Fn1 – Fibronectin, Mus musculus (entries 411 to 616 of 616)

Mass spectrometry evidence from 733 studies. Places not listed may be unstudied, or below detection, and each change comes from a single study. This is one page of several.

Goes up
• carbon black (162 µg, day 1) vs vehicle control, in bronchoalveolar lavage fluid of mice after intratracheal instillation: 5.4× (n=3)
• high-fat diet vs normal chow diet, in interscapular brown adipose tissue of mice: 1.5× (n=4)
• myotubes (72-96 h of differentiation) vs myoblasts (0-24 h of differentiation), in C2C12 mouse myoblast cultures: 2.5× (n=2)
• Acly shRNA knockdown vs control, in mouse C3H10T1/2 cells: 1.9× (n=3)
• unstable plaque vs healthy plaque-free artery, in carotid artery and aortic vessel segments of ApoE-/- C57BL/6J mice on a high-fat diet after tandem stenosis surgery: 34× (n=8)
• neonatal vs normal-hearing adult, in cochleae of male BALB/c mice vs cochleae of adult male BALB/c mice: 3.4× (n=3)
• DSS colitis day 10 vs healthy, in decellularized extracellular matrix of colon from mice: 1.8× (n=5)
• wild-type C. rodentium-attached cells (6 dpi) vs uninfected, in EpCAM+ colonic epithelial cells sorted from distal colon of C57BL/6 mice: 1.6× (n=3)
• C. rodentium-attached vs non-attached cells, wild-type infection at 6 dpi, in EpCAM+ colonic epithelial cells sorted from distal colon of C57BL/6 mice: 2.1× (n=3)
• C. rodentium-attached vs non-attached cells, CRM12 infection at 6 dpi, in EpCAM+ colonic epithelial cells sorted from distal colon of C57BL/6 mice: 1.8× (n=3)
• treated vs untreated, in distal colon of mice: 2.9× (n=8)
• Hpb infection (day 14) vs naive, in mast cell ST2 cKO mice, in duodenum of adult MCPT5Cre x ST2f/f mast cell ST2 conditional knockout mice: 2.1× (n=4)
• CYLD-deficient vs wild-type, day 3 of reprogramming, in mouse embryonic fibroblasts and early iPSC colonies during reprogramming with Yamanaka factors: 32× (n=3)
• CYLD-deficient vs wild-type, day 4 of reprogramming, in mouse embryonic fibroblasts and early iPSC colonies during reprogramming with Yamanaka factors: 7.8× (n=3)
• CLPP siRNA vs non-targeting control siRNA, in mouse embryonic fibroblasts: 2.2× (n=4)
• CLPP siRNA vs control, both treated with 1.5 mM IMT for 48 h, in mouse embryonic fibroblasts: 2.3× (n=4)
• serum/LIF steady state vs 2iL ground state, in mouse E14Tg2a embryonic stem cells: 3.5× (n=3)
• 2iL to serum/LIF for 7 days vs 2iL, in mouse E14Tg2a embryonic stem cells: 1.8× (n=3)
• 2i + LIF medium vs serum + LIF medium, in chromatin purified by SPACE from 46C mouse embryonic stem cells: 1.6× (n=2)
• mTOR inhibitor (24 h) vs untreated, in mouse E14 embryonic stem cells: 2.1× (n=3)
• mTOR inhibitor (48 h) vs untreated, in mouse E14 embryonic stem cells: 2.7× (n=3)
• 8 weeks high-fat diet vs 8 weeks regular chow, in epididymal visceral white adipose tissue of mice: 2.1× (n=5)
• 4 weeks high-fat diet then 4 weeks chow vs 8 weeks regular chow, in epididymal visceral white adipose tissue of mice: 2× (n=5)
• 50 nM rapamycin (40 h) vs DMSO in control cells, in mouse EPP2 pancreatic cancer cells with doxycycline-induced Cas9: 1.8× (n=5)
• 120 h vs 0 h, in mouse embryonic stem cell-derived gastruloids: 2× (n=3)
• Bud23 knockout (Mck-Cre) vs Cre-negative littermate control, in hearts of 26-day-old Bud23 fl/fl mice: 1.7× (n=3)
• TGFB1 vs untreated, in wild-type hepatocytes, in conditioned medium (secretome) of cultured wild-type mouse hepatocytes: 2.1× (n=4)
• Schistosoma mansoni infection (7 weeks) vs uninfected, in paraffin-embedded ileum of female C57BL/6 mice: 5.6× (n=3)
• 7 weeks vs 5 weeks after Schistosoma mansoni infection, in paraffin-embedded ileum of female C57BL/6 mice: 5× (n=3)
• unilateral ureteral obstruction vs sham operation, in kidney of adult mice: 10× (n=5)
• ischemia-reperfusion injury vs sham, both on control diet, in kidney of male mice: 1.8× (n=3)
• ischemia-reperfusion injury vs sham, both on methionine-deprived diet, in kidney of male mice: 1.6× (n=3)
• Pkd1nl/nl vs wild type, in extracted fraction of kidneys from mice: 7.7× (n=4)
• high-fat diet, L-NAME and chronic hypoxia vs standard chow diet, in left ventricle of adult mice: 1.7× (n=5)
• chronic hypoxia added to high-fat diet and L-NAME vs high-fat diet and L-NAME alone, in left ventricle of adult mice: 1.5× (n=5)
• K6W-Ub transgenic vs wild type, at postnatal day 1, in whole lenses of postnatal day 1 C57BL/6J mice: 1.5× (n=3)
• DEN-induced tumor vs saline-treated liver, in mitochondria isolated from liver of adult C3H/HeJ mice: 3.2× (n=8)
• DEN-induced tumor vs nontumor tissue of DEN-treated mice, in mitochondria isolated from liver of adult C3H/HeJ mice: 3.6× (n=9)
• Apc/Smad4 intestinal cancer cachexia vs wild-type littermates, males, in liver of C57BL/6N-background mice: 1.3× (n=2)
• SEKI melanoma xenograft cachexia vs tumour-free controls, females, in liver of BALB/c nude mice: 1.6× (n=2)
• SEKI melanoma xenograft cachexia vs tumour-free controls, males, in liver of BALB/c nude mice: 1.7× (n=2)
• CDAHFD vs regular chow, in liver of mice: 1.7× (n=6)
• high-fat diet vs normal chow, wild type, in liver of mice: 2.7× (n=5)
• MC38 liver metastases vs intact liver, in decellularized and ECM-enriched liver of C57BL/6 mice: 5.6× (n=4)
• CCl4 vs olive oil control, in liver of male C57BL/6 mice: 2.6× (n=3)
• MYC-driven hepatocellular carcinoma (MYC on) vs normal liver (MYC off), in liver of LAP-tTA/tetO-MYC mice: 7.8× (n=9)
• NRF1 knockout vs control, in liver of adult C57BL/6 mice: 3.8× (n=12)
• HPRT1 DsiRNA lipid nanoparticles vs no lipid nanoparticles, LDLR knockout, in liver of mice: 1.8× (n=3)
• hepatocyte Tsc1 knockout with RagA GTP vs wild type, in livers of adult female mice after 24 h fasting: 1.4× (n=4)
• advanced NASH (fibrotic) vs normal, in liver of mice: 2.1× (n=8)
• high-fat diet vs regular chow diet, 6 months, in liver of Ldlr-deficient mice: 1.9× (n=6)
• p62 T352A knock-in vs p62 wild type, both with hepatocyte Atg7 knockout, in cytoplasmic fraction of livers from 3-month-old C57BL/6 mice: 1.6×
• C26 tumour-bearing cachexia vs PBS control, both vehicle-treated, in liver of adult male CD2F1 mice: 2.1× (n=4)
• H5N1 NS1 mutant (4 d) vs mock, in lungs of 22-week-old C57BL/6J mice: quantified only in H5N1 NS1 4 d (n=3)
• H5N1 NS1 mutant (7 d) vs mock, in lungs of 22-week-old C57BL/6J mice: 7.9× (n=3)
• LPS vs saline control, in lung of adult male C57BL/6 mice: 1.6× (n=3)
• bleomycin-induced fibrosis at day 28 vs healthy day 0, in lung tissue of mice: 4.6× (n=4)
• bleomycin vs saline, in Vcan heterozygous mice, in lung tissue of mice: 7.7× (n=3)
• bleomycin (21 days) vs PBS, in wild type, in lung of adult C57BL/6J mice: 2.7× (n=3)
• brigatinib vs DMSO, in mouse lung tumor-derived cells expressing Eml4-Alk variant 3: quantified only in V3 brigatinib (n=4)
• lorlatinib vs DMSO, in mouse lung tumor-derived cells expressing Eml4-Alk variant 3: quantified only in V3 lorlatinib (n=4)
• Neisseria OMVs (50 µg/mL, 24 h) vs PBS, in mouse macrophages in culture: 1.6× (n=3)
• IgE and IL-4 vs untreated, in cultured primary mouse mast cells: 1.7× (n=4)
• IgE and IL-33 vs untreated, in cultured primary mouse mast cells: 1.6× (n=4)
• IL-4 and IL-33 vs untreated, in cultured primary mouse mast cells: 1.5× (n=4)
• IgE, IL-4 and IL-33 vs untreated, in cultured primary mouse mast cells: 1.8× (n=4)
• Tmed6 knockdown vs control, in mouse MIN6 pancreatic beta-cells: 1.5× (n=4)
• RNF185 shRNA knockdown vs empty pLKO vector control, in mouse prostate cancer MPC3 cells: 2.2× (n=3)
• P0 vs E17, in neocortex lysate of CD-1 mice: 2× (n=3)
• cycloheximide vs control, in mouse NIH/3T3 fibroblasts: 2.7× (n=4)
• anoxia vs normoxia, both in soft collagen matrix, in NIH 3T3 mouse fibroblasts embedded in 3D collagen type I matrices: 2× (n=3)
• anoxia vs normoxia, both in stiff collagen matrix, in NIH 3T3 mouse fibroblasts embedded in 3D collagen type I matrices: 1.9× (n=3)
• cerulein-induced acute pancreatitis vs sham, in pancreas of mice: 3.9× (n=6)
• siRNA knockdown vs negative control siRNA, in cultured NG2-positive pericytes from mouse skin: 2.2× (n=3)
• treated vs untreated, in proximal colon of mice: 3.2× (n=8)
• Pkp2 conditional knockout vs control, in right ventricle of mice: 1.5× (n=5)
• old (20 months) vs young (3 months), in right ventricle of male C57BL/6J mice: 1.7× (n=5)
• high-fat diet, L-NAME and chronic hypoxia vs standard chow diet, in right ventricle of adult mice: 2.8× (n=4)
• round spermatids vs late diplotene spermatocytes, in sorted male germ cells from mouse testis: 2.6× (n=3)
• C26 cancer cachexia vs saline-injected control, in myofibrillar fraction of gastrocnemius muscle of male CD2F1 mice: 2.4× (n=6)
• skin incision vs sham, in skin of mice: 5.8× (n=3)
• early pachytene vs zygotene spermatocytes, in sorted male germ cells from mouse testis: 1.8× (n=3)
• smooth muscle-specific LRP1 knockout vs wild type, in superior mesenteric artery of 14-week-old mice: 4.7× (n=4)
• hypoxia vs normoxia, wild type, in murine T cells: quantified only in WT hypoxia (n=4)
• embryonic day 14.5 vs embryonic day 12.5, in laser-capture microdissected tail tendon bundles of C57BL/6 mouse embryos: 2.9× (n=3)
• corneal abrasion (18 h) vs basal, in Pax6+/- mutant mice, in tears of adult female mice: 16× (n=5)
• human aromatase overexpression (AROM+) vs wild type, in testis of 11-month-old male mice: 22× (n=3)

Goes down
• day 15 vs day 13, in amniotic fluid of mouse fetuses: 1.5× (n=3)
• activated vs naive, in primary B cells from mouse lymph nodes: 1.5× (n=3)
• TLR9 ligand added vs none, in wild-type B cells stimulated with anti-IgM and anti-CD40, in splenic CD23+ B cells from mice, purified and stimulated in vitro: 2.5× (n=4)
• TLR9 ligand added vs none, in Rock1 knockout B cells stimulated with anti-IgM and anti-CD40, in splenic CD23+ B cells from mice, purified and stimulated in vitro: 1.7× (n=4)
• anti-IgM + anti-CD40 (40 h) vs naive, in B cells purified from lymph nodes of adult C57BL/6 mice: 11× (n=3)
• anti-IgM + anti-CD40 + IL-4 (40 h) vs naive, in B cells purified from lymph nodes of adult C57BL/6 mice: 6.3× (n=3)
• anti-IgM + IL-4 (40 h) vs naive, in B cells purified from lymph nodes of adult C57BL/6 mice: 2× (n=3)
• 5 uM corticosterone (24 h) vs medium control, in mouse brain endothelial bEnd.3 cells: 2.2× (n=5)
• 5 days after Trypanosoma brucei brucei infection vs before infection, in control Black mice, in blood plasma of C57BL/6 (Black) mice: 3.5× (n=4)
• 5 days after Trypanosoma brucei brucei infection vs before infection, in haptoglobin-knockout mice, in blood plasma of haptoglobin-knockout mice: 3.2× (n=4)
• 12 days after Trypanosoma brucei brucei infection vs before infection, in control Black mice, in blood plasma of C57BL/6 (Black) mice: 2× (n=3)
• methyl beta-cyclodextrin (24 h) vs vehicle, in membrane fraction of bone marrow cells from INR leukemic mice cultured ex vivo: 1.9× (n=3)
• chronic inflammation vs control, in CD11b-low precursors, in Ly6C-high CD11b-low monocytes (homeostatic osteoclast precursors) sorted from bone marrow of mice: 2.8× (n=4)
• leukemia with heterozygous mutant IL7R vs control pro/pre-B cells, in sorted CD45-intermediate B220-intermediate IgM-negative pro- and pre-B cell precursors from bone marrow of mice: 3.6× (n=3)
• 4 weeks vs 1 week of age, in brain of C57BL/6J mice: 2× (n=9)
• JQ1 vs no inhibitor, both with poly I:C, in extracellular vesicles from bronchoalveolar lavage fluid of C57BL/6J mice: 8.6× (n=6)
• ZL0454 vs no inhibitor, both with poly I:C, in extracellular vesicles from bronchoalveolar lavage fluid of C57BL/6J mice: 18× (n=6)
• FOXK1 overexpression vs empty vector, both activated with CD3/CD28 for 24 h, in primary CD4+ T cells from mice transduced with a Foxk1 vector vs primary CD4+ T cells from mice transduced with an empty vector: 1.5× (n=4)
• day 3 vs day 0 of reprogramming, wild-type, in mouse embryonic fibroblasts and early iPSC colonies during reprogramming with Yamanaka factors: 9.9× (n=3)
• 200 nM halofuginone (5 h) vs untreated, in eIF2α A/A cells, in mouse embryonic fibroblasts with non-phosphorylatable eIF2α (S51A, A/A): 1.3× (n=2)
• Lonp1 siRNA knockdown (48 h) vs non-targeting siRNA, in immortalized mouse embryonic fibroblasts: 3.5× (n=3)
• Clpp knockout plus Lonp1 knockdown vs control, in immortalized mouse embryonic fibroblasts: 2.9× (n=3)
• Lonp1 siRNA knockdown vs non-targeting siRNA, both in Clpp knockout cells, in immortalized mouse embryonic fibroblasts: 2.1× (n=3)
• 1.5 mM IMT (48 h) vs untreated control, in mouse embryonic fibroblasts: 1.9× (n=4)
• epiblast-like cells (48 h differentiation) vs naive embryonic stem cells, both wild type, in epiblast-like cells differentiated for 48 h from mouse J1 embryonic stem cells vs naive mouse J1 embryonic stem cells cultured in 2i/LIF: 4.1× (n=3)
• 48 h vs 0 h, in mouse embryonic stem cell-derived gastruloids: 2.9× (n=3)
• Alpk3 W1538X mutant (control AAV9) vs wild type, in hearts of adult C57BL/6J mice: 1.6× (n=5)
• Rbm20 knockout vs wild type, in NP-40 soluble fraction of left ventricles of 14-17 week old mice: 1.3× (n=4)
• interleukin-4 (24 h) vs untreated, in wild type cells, in immortalized adult-derived mouse microglial (IMG) cells: 1.9× (n=3)
• interleukin-4 (24 h) vs untreated, in Kdm5b knockout cells, in immortalized adult-derived mouse microglial (IMG) cells: 1.8× (n=3)
• Pam3CSK4 priming then transfected Kdo2-lipid A vs untreated, in immortalized bone-marrow-derived macrophages from mice: 2.8× (n=3)
• LPS (6 h) vs untreated, in immortalized mouse macrophages (wild type): 4.8× (n=3)
• LPS (24 h) vs untreated, in immortalized mouse macrophages (wild type): 3.1× (n=3)
• LPS (6 h) vs untreated, in MARCKS knockout cells, in immortalized mouse macrophages with CRISPR MARCKS knockout: 6× (n=3)
• LPS (24 h) vs untreated, in MARCKS knockout cells, in immortalized mouse macrophages with CRISPR MARCKS knockout: 4.3× (n=3)
• differentiated enterocyte-like state (Wnt inhibition with IWP-2) vs crypt-like state (Wnt stimulation with CHIR99021), in culture medium of mini-gut organoids grown from mouse Lgr5+ intestinal stem cells: 1.5× (n=2)
• Coxiella burnetii infection vs uninfected, in extracellular vesicles from J774 mouse macrophage cultures: 1.6×
• Foxn1 overexpression vs GFP control, both in normoxia, in cultured mouse keratinocytes co-cultured with dermal fibroblasts: 2.1×
• Foxn1 overexpression vs GFP control, both in hypoxia, in cultured mouse keratinocytes co-cultured with dermal fibroblasts: 2.3×
• 4 weeks vs 1 week of age, in kidney of C57BL/6J mice: 4.4× (n=10)
• ethanol vs untreated, in wild-type cells, in mouse kidney medullary (KM) cells: 4.2× (n=3)
• ethanol vs untreated, in Bbs4 knockout cells, in mouse kidney medullary (KM) cells: 2.2× (n=3)
• NPLC0393 vs no NPLC0393, both with CCl4, in liver of male C57BL/6 mice: 1.8× (n=3)
• 4 weeks vs 1 week of age, in liver of C57BL/6J mice: 3.2× (n=10)
• Adh5 knockout vs wild type, both bleomycin-treated, in lung of adult C57BL/6J mice: 1.6× (n=3)
• 450 mOsm/l medium vs 350 mOsm/l control, both at 37 °C, in quiescent primary lung fibroblasts from mice, grown to confluence in culture: 1.3× (n=2)
• Ba-EVs (periodontitis model) vs control EVs, in extracellular vesicles from mouse macrophage cultures: 1.4× (n=3)
• day 21 vs day 7 of osteogenic differentiation, in matrix vesicles isolated from extracellular matrix of MC3T3-E1 mouse osteoblast cultures: 1.5× (n=3)
• osmotic stress (sucrose 450 mosm/L, 24 h) vs control medium, both mock transfected, in mouse embryonic fibroblast (MEF) cells: 1.5× (n=5)
• osmotic stress (sucrose 450 mosm/L, 24 h) vs control medium, both Bpgm knockdown, in mouse embryonic fibroblast (MEF) cells: 1.7× (n=5)
• Ndufs4 knockout vs non-targeting control, in allograft tumors of mouse melanoma cells grown in C57BL/6 mice: 1.4× (n=4)
• E15.5 vs E14, in neocortex lysate of CD-1 mice: 8.9× (n=3)
• valinomycin vs vehicle, in mouse NIH-3T3 fibroblasts: 1.9× (n=3)
• Erk1 R84H vs wild-type Erk1, day 3, in NIH3T3 mouse fibroblast stable clones expressing human Erk1: 1.6× (n=3)
• BB94 vs DMSO, in conditioned medium of cultured pancreatic cancer cells derived from KPCP mouse tumors: 1.7× (n=3)
• 24 h 2D culture of primary hepatocytes vs whole liver, in primary hepatocytes isolated from liver of adult male C57BL/6NTac mice and 2D-cultured vs liver of adult male C57BL/6NTac mice: 5× (n=8)
• DMXAA (4 h) vs DMSO, in serum-free conditioned medium of mouse RAW264.7 macrophage cells: 2.9× (n=3)
• IFN-γ and LPS (24 h) vs untreated, in mouse RAW264.7 macrophage cell line: 3× (n=3, technical repeats)
• zileuton vs vehicle gel, both with imiquimod, in back skin of adult mice: 1.5× (n=6)
• 4 weeks vs 1 week of age, in spleen of C57BL/6J mice: 3× (n=10)
• oim/oim vs wild type, C57BL/6J background, in tail tendon of 18-week-old female C57BL/6J mice, high-salt and SDS extract fraction: 3.7× (n=3)
• 2 weeks of hormone pellet vs before treatment, in urine of mice: 6.3× (n=8)
• 4 weeks of hormone pellet vs before treatment, in urine of mice: 4.6× (n=8)

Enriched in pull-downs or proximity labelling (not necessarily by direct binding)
• anti-RBM5 mouse antibody pull-down vs no-antibody control, R6/2 model, in brain tissue of wild-type and R6/2 Huntington's disease model mice, co-immunoprecipitation: quantified only in HD RBM5 mouse Ab (n=4)
• light irradiation (100 mA) vs no light, in biotin-labeled proteins enriched from mouse cerebellum after in vivo photo-proximity labeling with GRID2 nanobody Nb381-DBF and labeling reagent 3 (Hyd-PEG4-dBt): 2.2× (n=2)
• anti-ESRRB IP vs control antibody IP, asynchronous cells, in control-antibody and anti-ESRRB chromatin immunoprecipitates from crosslinked mouse E14 embryonic stem cells: quantified only in Asyn ESRRB IP (n=3)
• EU-labelled vs no-EU control, 6 h of NANOG degradation, in EU-RNA click-chemistry pull-downs from mouse embryonic stem cells: 3.5× (n=3)
• HDAC6 pull-down in wild-type vs HDAC6 knockout cells, both infected with influenza A virus, in anti-HDAC6 pull-downs from mouse fibroblast cells: 21× (n=3)
• EGFP-Fis1 pull-down vs EGFP-OMP25 pull-down, in anti-GFP pull-downs from mouse fibroblasts expressing EGFP-tagged bait: 2.5× (n=3)
• LysoTag (L+) lysosome IP vs control (L-) IP, in lysosome immunoprecipitates from liver of adult mice: 43× (n=3)
• SSBP1 antibody vs PABPC1 antibody, in antibody-guided proximity-labeling pull-downs from mouse RAW264.7 macrophage cells: 4.5× (n=3)
• B2 SINE 3' fragment RNA pull-down vs biotin-only pull-down, in sciatic nerve axoplasm of mice, pulled down with biotinylated RNA: 3.3× (n=3)

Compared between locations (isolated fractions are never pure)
• big EVs vs small EVs, in Mus musculus 4T1 cells: 36× lower (n=3)
• MoVes vs small EVs, in extracellular vesicles from mouse 4T1 breast cancer cells: 5.2× lower (n=3)
• MoVes vs large EVs, in extracellular vesicles from mouse 4T1 breast cancer cells: 9.8× lower (n=3)
• brain capillary fraction vs whole brain lysate, in Mus musculus: 18× higher (n=4)
• FnBPA5-positive vs FnBPA5-negative regions, in Salmonella-infected cecal mucosa of adult C57BL/6 mice, laser-capture microdissected, day 3 after infection: 4.1× higher (n=4)
• distal vs proximal colon epithelium, in Mus musculus: 1.9× higher (n=4)
• dorsal spinal cord vs dorsal root ganglia, in Mus musculus: 2.1× lower (n=6)
• RFP-positive vs reporter-negative cells, in FACS-sorted cells from mouse embryonic stem cell-derived gastruloids: 13× higher (n=3)
• crypt region (Paneth cell-enriched) vs smooth muscle, in laser-capture microdissected regions of mouse small intestine: 6.9× lower (n=3)
• villi vs crypts, both pair-fed, in Mus musculus: 2.2× lower (n=7)
• kidney vs brain, in Mus musculus: 3.8× higher (n=2)
• kidney vs brain, in Mus musculus: 3× higher (n=2)
• kidney vs liver, ZT4, in Mus musculus nuclear extract: 2.2× lower (n=3)
• kidney vs liver, ZT7, in Mus musculus nuclear extract: 1.6× lower (n=3)
• kidney vs liver, ZT10, in Mus musculus nuclear extract: 2.6× lower (n=3)
• abscess vs cortex, 4 days post infection, in Mus musculus: 2.8× higher (n=3)
• abscess vs cortex, 10 days post infection, in Mus musculus: 5.2× higher (n=2)
• left atrium vs left ventricle, in heart tissue of mice: 1.7× higher (n=3)
• liver vs brain, in Mus musculus: 4.4× higher (n=2)
• liver vs brain, in Mus musculus: 3.3× higher (n=2)
• lung vs liver, in Mus musculus membranes: 2.4× higher (n=3)
• lung vs liver, ZT10, in Mus musculus nuclear extract: 2.8× higher (n=3)
• nucleus vs whole cell input, in mouse neural stem cells: 4.4× higher (n=4)
• nucleus vs cytosol, in mouse neural stem cells: 4.4× higher (n=4)
• sorted mast cells vs total peritoneal exudate cells, in Mus musculus: 3.2× lower (n=6)
• preCFU-E vs preMegE, both wild type, in Mus musculus: 1.6× lower (n=3)
• right atrium vs right ventricle, in heart tissue of mice: 2.4× higher (n=3)
• epithelial cell-enriched fraction vs whole jejunum tissue, in Mus musculus: 2.5× lower (n=9)
• tendon vs central muscle, in soleus muscle of mice, dissected into parts: 7.1× higher (n=4)
• tendon vs muscle-tendon junction, in soleus muscle of mice, dissected into parts: 5.4× higher (n=4)

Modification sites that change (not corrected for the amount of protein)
• S2432 phosphorylation (P11276): 32 °C vs 37 °C, both in 350 mOsm/l medium, in quiescent primary lung fibroblasts from mice, grown to confluence in culture: 1.5× lower (n=2)
• S2475 phosphorylation (P11276): dexamethasone vs untreated, both insulin-stimulated, in mouse 3T3-L1 adipocytes differentiated in culture: 3.1× lower (n=4)
• S2475 phosphorylation (P11276): dexamethasone vs untreated, both unstimulated, in mouse 3T3-L1 adipocytes differentiated in culture: 2.1× lower (n=4)
• S2475 phosphorylation (P11276): TrkC D240A;D242A knock-in vs wild type, in cortex of 4-6 week-old mice: 1.3× higher (n=4)
• S2475 phosphorylation (P11276): 4OHT induction of cRAF-ErT2 (2 h) vs non-induced, both with DMSO, in Erk1-knockout, Erk2-null mouse embryonic stem cells expressing analogue-sensitive Erk2 Q103A and inducible cRAF-ErT2: 1.4× lower (n=3)
• S2475 phosphorylation (P11276): 450 mOsm/l medium vs 350 mOsm/l control, both at 37 °C, in quiescent primary lung fibroblasts from mice, grown to confluence in culture: 1.6× lower (n=2)
• S2475 phosphorylation (P11276): day 3 vs day 1 after plating, Erk1 R84H, in mouse NIH3T3 cell clones stably expressing human Erk1: 2.1× higher (n=3)
• S285 phosphorylation (P11276): 0.5 mM adenine (24 h) vs vehicle, in immortalised PER2::LUC mouse embryonic fibroblasts: 2.9× lower (n=4)
• S285 phosphorylation (P11276): 9 µM SP600125 (24 h) vs vehicle, in immortalised PER2::LUC mouse embryonic fibroblasts: 2.5× lower (n=4)
• S285 phosphorylation (P11276): 450 mOsm/l medium vs 350 mOsm/l control, both at 37 °C, in quiescent primary lung fibroblasts from mice, grown to confluence in culture: 1.6× lower (n=2)
• S285 phosphorylation (P11276): 32 °C vs 37 °C, both in 350 mOsm/l medium, in quiescent primary lung fibroblasts from mice, grown to confluence in culture: 1.9× lower (n=2)
• S285 phosphorylation (P11276): day 3 vs day 1 after plating, Erk1 R84H, in mouse NIH3T3 cell clones stably expressing human Erk1: 7× higher (n=3)
• S285 phosphorylation (P11276): day 3 vs day 1 after plating, Erk1 R84S, in mouse NIH3T3 cell clones stably expressing human Erk1: 4.6× higher (n=3)
• S42 phosphorylation (P11276): TNF vs untreated, both insulin-stimulated, in mouse 3T3-L1 adipocytes differentiated in culture: 2× lower (n=4)
• S42 phosphorylation (P11276): 450 mOsm/l medium vs 350 mOsm/l control, both at 37 °C, in quiescent primary lung fibroblasts from mice, grown to confluence in culture: 1.7× lower (n=2)
• S42 phosphorylation (P11276): 32 °C vs 37 °C, both in 350 mOsm/l medium, in quiescent primary lung fibroblasts from mice, grown to confluence in culture: 2.1× lower (n=2)
• T2157 phosphorylation (P11276): 32 °C vs 37 °C, both in 350 mOsm/l medium, in quiescent primary lung fibroblasts from mice, grown to confluence in culture: 2.1× lower (n=2)